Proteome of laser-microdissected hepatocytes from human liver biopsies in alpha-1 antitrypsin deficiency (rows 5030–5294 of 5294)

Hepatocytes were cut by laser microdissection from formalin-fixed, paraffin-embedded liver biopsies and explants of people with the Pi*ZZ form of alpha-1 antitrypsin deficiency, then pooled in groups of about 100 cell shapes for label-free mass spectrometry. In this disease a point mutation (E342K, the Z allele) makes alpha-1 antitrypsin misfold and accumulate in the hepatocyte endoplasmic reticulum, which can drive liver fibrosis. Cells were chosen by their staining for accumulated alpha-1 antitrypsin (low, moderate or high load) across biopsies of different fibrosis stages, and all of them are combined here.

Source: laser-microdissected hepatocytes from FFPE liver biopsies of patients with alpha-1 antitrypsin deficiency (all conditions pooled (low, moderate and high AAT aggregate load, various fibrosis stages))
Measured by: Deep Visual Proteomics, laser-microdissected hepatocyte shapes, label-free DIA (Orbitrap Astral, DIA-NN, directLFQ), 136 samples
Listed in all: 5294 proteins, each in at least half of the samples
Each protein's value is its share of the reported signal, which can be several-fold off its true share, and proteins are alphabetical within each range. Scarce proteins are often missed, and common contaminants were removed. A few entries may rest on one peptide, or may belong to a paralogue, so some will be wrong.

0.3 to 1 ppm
AACS (Acetoacetyl-CoA synthetase); ABI3 (ABI gene family member 3); ABTB3 (Ankyrin repeat- and BTB/POZ domain-containing protein 3); ACSL6 (Long-chain-fatty-acid--CoA ligase 6); ADAM17 (Disintegrin and metalloproteinase domain-containing protein 17); ADISSP (Adipose-secreted signaling protein); AMDHD2 (N-acetylglucosamine-6-phosphate deacetylase); ANKRD17 (Ankyrin repeat domain-containing protein 17); AP4S1 (AP-4 complex subunit sigma-1); APOL1 (Apolipoprotein L1); ARFGAP1 (ADP-ribosylation factor GTPase-activating protein 1); ARL5B/ARL5A (ADP-ribosylation factor-like protein 5B); ARRDC1 (Arrestin domain-containing protein 1); AVEN (Cell death regulator Aven); BABAM1 (BRISC and BRCA1-A complex member 1); BET1L (BET1-like protein); BIN3 (Bridging integrator 3); BTN2A1 (Butyrophilin subfamily 2 member A1); CASP10 (Caspase-10); CASP4 (Caspase-4); CBX5 (Chromobox protein homolog 5); CCDC117 (Coiled-coil domain-containing protein 117); CCPG1 (Cell cycle progression protein 1); CDC26 (Anaphase-promoting complex subunit CDC26); CDK8/CDK19 (Cyclin-dependent kinase 8); CEP170B (Centrosomal protein of 170 kDa protein B); CHM (Rab proteins geranylgeranyltransferase component A 1); CIC (Protein capicua homolog).
CNST (Consortin); COG7 (Conserved oligomeric Golgi complex subunit 7); COPS7B (COP9 signalosome complex subunit 7b); COX15 (Heme A synthase COX15); COX19 (Cytochrome c oxidase assembly protein COX19); CPLANE1 (Ciliogenesis and planar polarity effector 1); CRTC1 (CREB-regulated transcription coactivator 1); CTIF (CBP80/20-dependent translation initiation factor); DCTD (Deoxycytidylate deaminase); DCTN5 (Dynactin subunit 5); DENND11 (DENN domain-containing protein 11); DHDDS (Dehydrodolichyl diphosphate synthase complex subunit DHDDS); DHFR (Dihydrofolate reductase); DHRS13 (Dehydrogenase/reductase SDR family member 13); DHX35 (Probable ATP-dependent RNA helicase DHX35); DMAP1 (DNA methyltransferase 1-associated protein 1); DNAAF5 (Dynein axonemal assembly factor 5); DNAJC8 (DnaJ homolog subfamily C member 8); DNTTIP2 (Deoxynucleotidyltransferase terminal-interacting protein 2); DOCK8 (Dedicator of cytokinesis protein 8); DPF3 (Zinc finger protein DPF3); DPT (Dermatopontin); DPYSL3 (Dihydropyrimidinase-related protein 3); EEPD1 (Endonuclease/exonuclease/phosphatase family domain-containing protein 1); EIF2D (Eukaryotic translation initiation factor 2D); EMC9 (ER membrane protein complex subunit 9); ENO2 (Gamma-enolase); ERAL1 (GTPase Era, mitochondrial).
ESAM (Endothelial cell-selective adhesion molecule); ETNK2 (Ethanolamine kinase 2); EXOC6 (Exocyst complex component 6); FASTKD1 (FAST kinase domain-containing protein 1, mitochondrial); FBXO17 (F-box only protein 17); FIBP (Acidic fibroblast growth factor intracellular-binding protein); FIG4 (Polyphosphoinositide phosphatase); FOLR2 (Folate receptor beta); FRMD8 (FERM domain-containing protein 8); FUNDC2 (FUN14 domain-containing protein 2); GCC1 (GRIP and coiled-coil domain-containing protein 1); GFER (FAD-linked sulfhydryl oxidase ALR); GFOD1 (Glucose-fructose oxidoreductase domain-containing protein 1); GID8 (Glucose-induced degradation protein 8 homolog); GIMAP5 (GTPase IMAP family member 5); GLMN (Glomulin); GNG12 (Guanine nucleotide-binding protein G(I)/G(S)/G(O) subunit gamma-12); GOLT1A (Vesicle transport protein GOT1A); GPD1L (Glycerol-3-phosphate dehydrogenase 1-like protein); GRB10 (Growth factor receptor-bound protein 10); GRIN2C (Glutamate receptor ionotropic, NMDA 2C); GTF2A2 (Transcription initiation factor IIA subunit 2); GUCY1B1 (Guanylate cyclase soluble subunit beta-1); HABP4 (Intracellular hyaluronan-binding protein 4); HEMK2 (Methyltransferase HEMK2); HGSNAT (Heparan-alpha-glucosaminide N-acetyltransferase); HMBOX1 (Homeobox-containing protein 1); HPF1 (Histone PARylation factor 1).
HRAS (GTPase HRas); IGKV1D-33/IGKV1-33 (Immunoglobulin kappa variable 1D-33); IKBKG (NF-kappa-B essential modulator); IMP4 (U3 small nucleolar ribonucleoprotein protein IMP4); INPPL1 (Phosphatidylinositol 3,4,5-trisphosphate 5-phosphatase 2); INTS2 (Integrator complex subunit 2); INTS5 (Integrator complex subunit 5); IPO11 (Importin-11); IPO8 (Importin-8); ISY1 (Pre-mRNA-splicing factor ISY1 homolog); KDELR1 (ER lumen protein-retaining receptor 1); KIF2A (Kinesin-like protein KIF2A); KIFAP3 (Kinesin-associated protein 3); LCP2 (Lymphocyte cytosolic protein 2); LEO1 (RNA polymerase-associated protein LEO1); LIME1 (Lck-interacting transmembrane adapter 1); LIPT2 (Octanoyl-[acyl-carrier-protein]:protein N-octanoyltransferase LIPT2, mitochondrial); M6PR (Cation-dependent mannose-6-phosphate receptor); MACO1 (Macoilin); MAPK8 (Mitogen-activated protein kinase 8); MCMBP (Mini-chromosome maintenance complex-binding protein); MDC1 (Mediator of DNA damage checkpoint protein 1); METTL13 (eEF1A lysine and N-terminal methyltransferase); MMACHC (Cyanocobalamin reductase / alkylcobalamin dealkylase); MOCS1 (Molybdenum cofactor biosynthesis protein 1); MPHOSPH10 (U3 small nucleolar ribonucleoprotein protein MPP10); MPV17L2 (Mpv17-like protein 2); MTR (Methionine synthase).
MYCT1 (Myc target protein 1); NAA15 (N-alpha-acetyltransferase 15, NatA auxiliary subunit); NAA20 (N-alpha-acetyltransferase 20); NCK2 (Cytoplasmic protein NCK2); NDUFAF2 (NADH dehydrogenase [ubiquinone] 1 alpha subcomplex assembly factor 2); NECAP1 (Adaptin ear-binding coat-associated protein 1); NFYC (Nuclear transcription factor Y subunit gamma); NPL (N-acetylneuraminate lyase); NRF1 (Nuclear respiratory factor 1); NUAK1 (NUAK family SNF1-like kinase 1); OASL (2'-5'-oligoadenylate synthase-like protein); OIT3 (Oncoprotein-induced transcript 3 protein); OTUD7B (OTU domain-containing protein 7B); P4HA2 (Prolyl 4-hydroxylase subunit alpha-2); PALS1 (Protein PALS1); PANK2 (Pantothenate kinase 2, mitochondrial); PARVB (Beta-parvin); PATJ (InaD-like protein); PCDHAC1 (Protocadherin alpha-C1); PCF11 (Pre-mRNA cleavage complex 2 protein Pcf11); PCID2 (PCI domain-containing protein 2); PDE2A (cGMP-dependent 3',5'-cyclic phosphodiesterase); PDE4DIP (Myomegalin); PDE6D (Retinal rod rhodopsin-sensitive cGMP 3',5'-cyclic phosphodiesterase subunit delta); PDPK2P (Putative 3-phosphoinositide-dependent protein kinase 2); PEX13 (Peroxisomal membrane protein PEX13); PGM2L1 (Glucose 1,6-bisphosphate synthase); PHACTR4 (Phosphatase and actin regulator 4).
PHF8 (Histone lysine demethylase PHF8); PIK3C2A (Phosphatidylinositol 4-phosphate 3-kinase C2 domain-containing subunit alpha); PITPNM1 (Membrane-associated phosphatidylinositol transfer protein 1); PNPLA7 (Patatin-like phospholipase domain-containing protein 7); POLR1A (DNA-directed RNA polymerase I subunit RPA1); POLR3C (DNA-directed RNA polymerase III subunit RPC3); PPP1R14B (Protein phosphatase 1 regulatory subunit 14B); PRMT7 (Protein arginine N-methyltransferase 7); PRXL2B (Prostamide/prostaglandin F synthase); PSME3IP1 (PSME3-interacting protein); PTAR1 (Protein prenyltransferase alpha subunit repeat-containing protein 1); PUSL1 (tRNA pseudouridine synthase-like 1); PXDC1 (PX domain-containing protein 1); QRICH1 (Transcriptional regulator QRICH1); QRSL1 (Glutamyl-tRNA(Gln) amidotransferase subunit A, mitochondrial); RAB20 (Ras-related protein Rab-20); RBM22 (Pre-mRNA-splicing factor RBM22); RBM33 (RNA-binding protein 33); RFC3 (Replication factor C subunit 3); RFT1 (Man(5)GlcNAc(2)-PP-dolichol translocation protein RFT1); RNGTT (mRNA-capping enzyme); RTF2 (Replication termination factor 2); RWDD4 (RWD domain-containing protein 4); RXRB (Retinoic acid receptor RXR-beta); SBF2 (Myotubularin-related protein 13); SFT2D3 (Vesicle transport protein SFT2C); SGCD (Delta-sarcoglycan); SH3PXD2A (SH3 and PX domain-containing protein 2A).
SIK3 (Serine/threonine-protein kinase SIK3); SLC12A7 (Solute carrier family 12 member 7); SLC25A40 (Mitochondrial glutathione transporter SLC25A40); SLC30A6 (Zinc transporter 6); SLC35C2 (Solute carrier family 35 member C2); SLC43A3 (Equilibrative nucleobase transporter 1); SLC4A4 (Electrogenic sodium bicarbonate cotransporter 1); SLC9B2 (Sodium/hydrogen exchanger 9B2); SMARCA4 (SWI/SNF-related matrix-associated actin-dependent regulator of chromatin subfamily A member 4); SMC5 (Structural maintenance of chromosomes protein 5); SNX24 (Sorting nexin-24); SPECC1L (Cytospin-A); SPRYD7 (SPRY domain-containing protein 7); SPTLC2 (Serine palmitoyltransferase 2); STAU2 (Double-stranded RNA-binding protein Staufen homolog 2); STING1 (Stimulator of interferon genes protein); SVIP (Small VCP/p97-interacting protein); SYNRG (Synergin gamma); SZRD1 (SUZ RNA-binding domain-containing); TAB3 (TGF-beta-activated kinase 1 and MAP3K7-binding protein 3); TACC1 (Transforming acidic coiled-coil-containing protein 1); TAF4 (Transcription initiation factor TFIID subunit 4); TARBP2 (RISC-loading complex subunit TARBP2); TASOR (Protein TASOR); TCAF2 (TRPM8 channel-associated factor 2); THTPA (Thiamine-triphosphatase); TIMM10 (Mitochondrial import inner membrane translocase subunit Tim10); TLR3 (Toll-like receptor 3).
TM2D1 (TM2 domain-containing protein 1); TMEM106B (Transmembrane protein 106B); TMEM254 (Transmembrane protein 254); TMEM259 (Membralin); TMEM35B (Transmembrane protein 35B); TMEM63B (Mechanosensitive cation channel TMEM63B); TOMM6 (Mitochondrial import receptor subunit TOM6 homolog); TRMT1 (tRNA (guanine(26)-N(2))-dimethyltransferase); TRUB2 (Pseudouridylate synthase TRUB2, mitochondrial); TSC22D4 (TSC22 domain family protein 4); TTC33 (Tetratricopeptide repeat protein 33); TYK2 (Non-receptor tyrosine-protein kinase TYK2); UBE2H (Ubiquitin-conjugating enzyme E2 H); UBQLN4 (Ubiquilin-4); UEVLD (Ubiquitin-conjugating enzyme E2 variant 3); USP28 (Ubiquitin carboxyl-terminal hydrolase 28); UTP3 (Something about silencing protein 10); UTP4 (U3 small nucleolar RNA-associated protein 4 homolog); WAPL (Wings apart-like protein homolog); WDR46 (WD repeat-containing protein 46); YEATS2 (YEATS domain-containing protein 2); YIF1A (Protein YIF1A); YTHDF2 (YTH domain-containing family protein 2); YY1 (Transcriptional repressor protein YY1); ZFTRAF1 (Zinc finger TRAF-type-containing protein 1); ZFYVE16 (Zinc finger FYVE domain-containing protein 16); ZKSCAN1 (Zinc finger protein with KRAB and SCAN domains 1); ZNF74 (Zinc finger protein 74).

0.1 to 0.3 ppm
AAK1 (AP2-associated protein kinase 1); ABCC9 (ATP-binding cassette sub-family C member 9); ALG6 (Dolichyl pyrophosphate Man9GlcNAc2 alpha-1,3-glucosyltransferase); ALS2 (Alsin); DGKQ (Diacylglycerol kinase theta); ELF1 (ETS-related transcription factor Elf-1); EXOSC8 (Exosome complex component RRP43); FAM110C (Protein FAM110C).
FBXL18 (F-box/LRR-repeat protein 18); FNBP1L (Formin-binding protein 1-like); GALNT3 (Polypeptide N-acetylgalactosaminyltransferase 3); GSPT2 (Eukaryotic peptide chain release factor GTP-binding subunit ERF3B); HHIPL1 (HHIP-like protein 1); HLA-F (HLA class I histocompatibility antigen, alpha chain F); KEAP1 (Kelch-like ECH-associated protein 1); KIAA0586 (Protein TALPID3).
LRRC8A (Volume-regulated anion channel subunit LRRC8A); LYSMD2 (LysM and putative peptidoglycan-binding domain-containing protein 2); MAPKAPK2 (MAP kinase-activated protein kinase 2); MAPRE3 (Microtubule-associated protein RP/EB family member 3); MIF4GD (MIF4G domain-containing protein); MYL6B (Myosin light chain 6B); NOL10 (Nucleolar protein 10); RBMS1/RBMS3 (RNA-binding motif, single-stranded-interacting protein 1).
RBSN (Rabenosyn-5); RPAP1 (RNA polymerase II-associated protein 1); SCO2 (Protein SCO2 homolog, mitochondrial); SDAD1 (Protein SDA1 homolog); SDF2 (Stromal cell-derived factor 2); SDHAF2 (Succinate dehydrogenase assembly factor 2, mitochondrial); SHANK3 (SH3 and multiple ankyrin repeat domains protein 3); SLC46A1 (Proton-coupled folate transporter).
SLX9 (Ribosome biogenesis protein SLX9 homolog); TAF5 (Transcription initiation factor TFIID subunit 5); TBC1D22A (TBC1 domain family member 22A); TEX261 (Protein TEX261); TOX4 (TOX high mobility group box family member 4); WDR7 (WD repeat-containing protein 7); WDR82 (WD repeat-containing protein 82).

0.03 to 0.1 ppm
AGAP3 (Arf-GAP with GTPase, ANK repeat and PH domain-containing protein 3); CHUK (Inhibitor of nuclear factor kappa-B kinase subunit alpha).